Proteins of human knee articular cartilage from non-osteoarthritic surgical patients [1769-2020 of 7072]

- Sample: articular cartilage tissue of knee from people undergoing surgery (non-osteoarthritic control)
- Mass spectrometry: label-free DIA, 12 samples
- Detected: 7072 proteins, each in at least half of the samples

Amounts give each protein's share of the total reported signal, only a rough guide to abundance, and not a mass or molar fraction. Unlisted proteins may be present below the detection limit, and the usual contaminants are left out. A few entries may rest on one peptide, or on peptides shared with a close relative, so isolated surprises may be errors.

1769. ECHDC3 [Q96DC8]  60 ppm
1770. ADRM1 [Q16186]  60 ppm
1771. PPM1A [P35813]  60 ppm
1772. ADSL [P30566]  60 ppm
1773. NRAS [P01111]  59 ppm
1774. INPP1 [P49441]  59 ppm
1775. SRP72 [O76094]  59 ppm
1776. CD276 [Q5ZPR3]  59 ppm, detected in 11 of 12
1777. APOOL [Q6UXV4]  59 ppm
1778. MT-ND2 [P03891]  59 ppm, detected in 11 of 12
1779. TPD52 [P55327]  59 ppm
1780. ACLY [P53396]  59 ppm
1781. SUCLA2 [Q9P2R7]  59 ppm
1782. TBCA [O75347]  59 ppm
1783. HMGN2 [P05204]  59 ppm, detected in 11 of 12
1784. NDUFS5 [O43920]  59 ppm
1785. STT3B [Q8TCJ2]  59 ppm
1786. PLPBP [O94903]  59 ppm
1787. GBP1 [P32455]  59 ppm
1788. NCKAP1 [Q9Y2A7]  59 ppm
1789. MME [P08473]  59 ppm
1790. MT-ATP8 [P03928]  59 ppm, detected in 11 of 12
1791. RNF170 [Q96K19]  59 ppm, detected in 11 of 12
1792. DCTN2 [Q13561]  59 ppm
1793. SLC35A4 [L0R6Q1]  59 ppm
1794. THYN1 [Q9P016]  59 ppm
1795. GPLD1 [P80108]  59 ppm
1796. STX8 [Q9UNK0]  58 ppm
1797. NME3 [Q13232]  58 ppm
1798. SLIRP [Q9GZT3]  58 ppm
1799. FNTA [P49354]  58 ppm
1800. EPB42 [P16452]  58 ppm
1801. SNTB2 [Q13425]  58 ppm
1802. ALDH16A1 [Q8IZ83]  58 ppm
1803. EIF3K [Q9UBQ5]  58 ppm
1804. PGM5 [Q15124]  58 ppm
1805. COPB1 [P53618]  58 ppm
1806. ABRACL [Q9P1F3]  58 ppm, detected in 7 of 12
1807. CHADL [Q6NUI6]  58 ppm
1808. GNG2 [P59768]  58 ppm
1809. EPB41 [P11171]  57 ppm
1810. HRAS [P01112]  57 ppm
1811. COPS4 [Q9BT78]  57 ppm
1812. OXSR1 [O95747]  57 ppm
1813. AMPD2 [Q01433]  57 ppm
1814. GPC1 [P35052]  57 ppm
1815. SEC31A [O94979]  57 ppm
1816. RTCA [O00442]  57 ppm
1817. ATG3 [Q9NT62]  57 ppm
1818. RRAGC [Q9HB90]  57 ppm
1819. ENAH [Q8N8S7]  57 ppm
1820. TMOD3 [Q9NYL9]  57 ppm
1821. PLD4 [Q96BZ4]  57 ppm, detected in 9 of 12
1822. DNAJB11 [Q9UBS4]  57 ppm
1823. SLC25A10 [Q9UBX3]  56 ppm
1824. VASN [Q6EMK4]  56 ppm
1825. IGLV2-11 [P01706]  56 ppm
1826. NAPRT [Q6XQN6]  56 ppm
1827. SRM [P19623]  56 ppm
1828. GALK1 [P51570]  56 ppm
1829. AP3D1 [O14617]  56 ppm
1830. GBA1 [P04062]  56 ppm
1831. UBA5 [Q9GZZ9]  56 ppm
1832. GUK1 [Q16774]  56 ppm
1833. BST1 [Q10588]  56 ppm
1834. SKIC8 [Q9GZS3]  56 ppm
1835. SMC3 [Q9UQE7]  56 ppm
1836. FUCA1 [P04066]  56 ppm
1837. LSM7 [Q9UK45]  56 ppm
1838. LAMTOR2 [Q9Y2Q5]  56 ppm
1839. PRAF2 [O60831]  56 ppm
1840. SNX18 [Q96RF0]  56 ppm
1841. NAE1 [Q13564]  56 ppm
1842. COPS6 [Q7L5N1]  56 ppm
1843. BOLA2 [Q9H3K6]  56 ppm
1844. RHOB [P62745]  56 ppm, detected in 10 of 12
1845. VASP [P50552]  55 ppm
1846. ARL1 [P40616]  55 ppm
1847. GSTK1 [Q9Y2Q3]  55 ppm
1848. FAM3C [Q92520]  55 ppm
1849. PIN1 [Q13526]  55 ppm
1850. ENO2 [P09104]  55 ppm
1851. ATP6V1H [Q9UI12]  55 ppm
1852. IFI30 [P13284]  55 ppm
1853. NAXE [Q8NCW5]  55 ppm
1854. PDAP1 [Q13442]  55 ppm
1855. ITGB5 [P18084]  55 ppm
1856. REXO2 [Q9Y3B8]  55 ppm
1857. DPM1 [O60762]  55 ppm
1858. ATRN [O75882]  55 ppm
1859. M6PR [P20645]  55 ppm
1860. CD248 [Q9HCU0]  55 ppm
1861. IGLV3-19 [P01714]  55 ppm
1862. ALDH1L2 [Q3SY69]  55 ppm
1863. HDGF [P51858]  55 ppm
1864. STK26 [Q9P289]  55 ppm
1865. CHMP1A [Q9HD42]  55 ppm
1866. SNF8 [Q96H20]  55 ppm
1867. GNAI3 [P08754]  55 ppm
1868. CALM1/CALM2/CALM3 [P0DP23]  54 ppm
1869. DDX19B [Q9UMR2]  54 ppm
1870. CDH11 [P55287]  54 ppm
1871. HAGH [Q16775]  54 ppm
1872. QARS1 [P47897]  54 ppm
1873. XPO1 [O14980]  54 ppm
1874. NOP58 [Q9Y2X3]  54 ppm
1875. FAM114A1 [Q8IWE2]  54 ppm
1876. ZMPSTE24 [O75844]  54 ppm
1877. CYFIP1 [Q7L576]  54 ppm
1878. KHDRBS1 [Q07666]  54 ppm
1879. GMFB [P60983]  54 ppm
1880. SUB1 [P53999]  54 ppm
1881. DPM3 [Q9P2X0]  54 ppm, detected in 10 of 12
1882. NDUFB4 [O95168]  53 ppm
1883. PRXL2B [Q8TBF2]  53 ppm
1884. IFT25 [Q9Y547]  53 ppm
1885. LIN7C [Q9NUP9]  53 ppm
1886. PRKAG1 [P54619]  53 ppm
1887. MATR3 [P43243]  53 ppm
1888. LSM2 [Q9Y333]  53 ppm
1889. DHX15 [O43143]  53 ppm
1890. H1-3 [P16402]  53 ppm
1891. APPL1 [Q9UKG1]  53 ppm
1892. NCLN [Q969V3]  53 ppm
1893. SEMA3E [O15041]  53 ppm, detected in 10 of 12
1894. GPM6B [Q13491]  53 ppm, detected in 10 of 12
1895. WASH3P/WASH2P [C4AMC7]  53 ppm
1896. WFS1 [O76024]  53 ppm
1897. DNPEP [Q9ULA0]  53 ppm
1898. PRPS1 [P60891]  53 ppm
1899. DERA [Q9Y315]  53 ppm
1900. TMBIM1 [Q969X1]  53 ppm
1901. RAB13 [P51153]  53 ppm
1902. TNPO1 [Q92973]  53 ppm
1903. CD93 [Q9NPY3]  53 ppm
1904. MPC2 [O95563]  53 ppm
1905. FUCA2 [Q9BTY2]  52 ppm
1906. BGLAP [P02818]  52 ppm
1907. THEM6 [Q8WUY1]  52 ppm
1908. NDRG2 [Q9UN36]  52 ppm
1909. MT-ND6 [P03923]  52 ppm, detected in 9 of 12
1910. DES [P17661]  52 ppm, detected in 11 of 12
1911. EPRS1 [P07814]  52 ppm
1912. MAP2K1 [Q02750]  52 ppm
1913. TMX1 [Q9H3N1]  52 ppm
1914. DUS2 [Q9NX74]  52 ppm, detected in 6 of 12
1915. CARHSP1 [Q9Y2V2]  52 ppm
1916. TOR1AIP1 [Q5JTV8]  52 ppm
1917. DDX3X [O00571]  52 ppm
1918. WDFY1 [Q8IWB7]  52 ppm
1919. APOC4 [P55056]  52 ppm
1920. NDUFS4 [O43181]  52 ppm
1921. FKBP2 [P26885]  52 ppm
1922. FBL [P22087]  52 ppm
1923. CHMP4B [Q9H444]  52 ppm
1924. LRPPRC [P42704]  52 ppm
1925. MYLK2 [Q9H1R3]  52 ppm, detected in 6 of 12
1926. SNX5 [Q9Y5X3]  52 ppm
1927. PDCD5 [O14737]  52 ppm
1928. SLC16A2 [P36021]  52 ppm, detected in 11 of 12
1929. NUP93 [Q8N1F7]  52 ppm
1930. COLEC11 [Q9BWP8]  52 ppm, detected in 11 of 12
1931. TIMP2 [P16035]  51 ppm
1932. HNRNPH2 [P55795]  51 ppm
1933. CAST [P20810]  51 ppm
1934. UFL1 [O94874]  51 ppm
1935. BROX [Q5VW32]  51 ppm
1936. PECR [Q9BY49]  51 ppm
1937. DERL1 [Q9BUN8]  51 ppm, detected in 11 of 12
1938. RP2 [O75695]  51 ppm
1939. SLC16A1 [P53985]  51 ppm
1940. CDIPT [O14735]  51 ppm
1941. MLEC [Q14165]  51 ppm
1942. POFUT1 [Q9H488]  51 ppm
1943. DUSP3 [P51452]  51 ppm
1944. TKFC [Q3LXA3]  51 ppm
1945. CTSL [P07711]  51 ppm
1946. EMILIN3 [Q9NT22]  51 ppm
1947. MTDH [Q86UE4]  51 ppm
1948. RPRD1B [Q9NQG5]  51 ppm
1949. P2RX7 [Q99572]  51 ppm, detected in 7 of 12
1950. YBX3 [P16989]  50 ppm
1951. RER1 [O15258]  50 ppm
1952. CFHR3 [Q02985]  50 ppm, detected in 11 of 12
1953. PON2 [Q15165]  50 ppm
1954. ASL [P04424]  50 ppm
1955. GBP2 [P32456]  50 ppm
1956. PF4/PF4V1 [P02776]  50 ppm, detected in 6 of 12
1957. FPR3 [P25089]  50 ppm, detected in 7 of 12
1958. ENY2 [Q9NPA8]  50 ppm
1959. TIAL1 [Q01085]  50 ppm
1960. SSC5D [A1L4H1]  50 ppm
1961. CCN2 [P29279]  50 ppm
1962. CUL5 [Q93034]  50 ppm
1963. FUBP1 [Q96AE4]  50 ppm
1964. PODN [Q7Z5L7]  50 ppm
1965. LPP [Q93052]  50 ppm
1966. COMT [P21964]  50 ppm
1967. GGCT [O75223]  50 ppm
1968. ADD3 [Q9UEY8]  50 ppm
1969. PLOD1 [Q02809]  50 ppm
1970. VAMP5 [O95183]  50 ppm
1971. MARCKS [P29966]  50 ppm
1972. PUF60 [Q9UHX1]  50 ppm
1973. PITHD1 [Q9GZP4]  49 ppm
1974. SF3B6 [Q9Y3B4]  49 ppm
1975. ICAM2 [P13598]  49 ppm
1976. COASY [Q13057]  49 ppm
1977. VARS1 [P26640]  49 ppm
1978. CHST3 [Q7LGC8]  49 ppm
1979. CNN1 [P51911]  49 ppm, detected in 10 of 12
1980. POGLUT1 [Q8NBL1]  49 ppm
1981. ELOC [Q15369]  49 ppm
1982. BPNT2 [Q9NX62]  49 ppm
1983. TRAPPC2L [Q9UL33]  49 ppm, detected in 10 of 12
1984. COL4A1 [P02462]  49 ppm
1985. ERGIC2 [Q96RQ1]  49 ppm
1986. EMD [P50402]  49 ppm
1987. SNX9 [Q9Y5X1]  48 ppm
1988. KARS1 [Q15046]  48 ppm
1989. NEK7 [Q8TDX7]  48 ppm
1990. SLC44A1 [Q8WWI5]  48 ppm
1991. FKBP5 [Q13451]  48 ppm
1992. HSD17B11 [Q8NBQ5]  48 ppm
1993. COL4A2 [P08572]  48 ppm
1994. SRP54 [P61011]  48 ppm
1995. SLC43A3 [Q8NBI5]  48 ppm
1996. DCTD [P32321]  48 ppm
1997. CTSH [P09668]  48 ppm
1998. GPX7 [Q96SL4]  48 ppm, detected in 11 of 12
1999. PLPP3 [O14495]  48 ppm
2000. SUN2 [Q9UH99]  48 ppm
2001. DTD1 [Q8TEA8]  48 ppm
2002. APOM [O95445]  48 ppm
2003. PODXL [O00592]  48 ppm
2004. COPZ2 [Q9P299]  48 ppm
2005. RPA3 [P35244]  48 ppm
2006. ETFDH [Q16134]  48 ppm
2007. LYN [P07948]  48 ppm
2008. SCARA3 [Q6AZY7]  48 ppm
2009. UCHL3 [P15374]  48 ppm
2010. PABPN1 [Q86U42]  47 ppm
2011. NDUFA6 [P56556]  47 ppm
2012. GATM [P50440]  47 ppm
2013. CRABP2 [P29373]  47 ppm
2014. SCRN1 [Q12765]  47 ppm
2015. ADIPOQ [Q15848]  47 ppm
2016. DBNL [Q9UJU6]  47 ppm
2017. NDUFV2 [P19404]  47 ppm
2018. NDUFB3 [O43676]  47 ppm
2019. NOP56 [O00567]  47 ppm
2020. FHL2 [Q14192]  47 ppm, detected in 11 of 12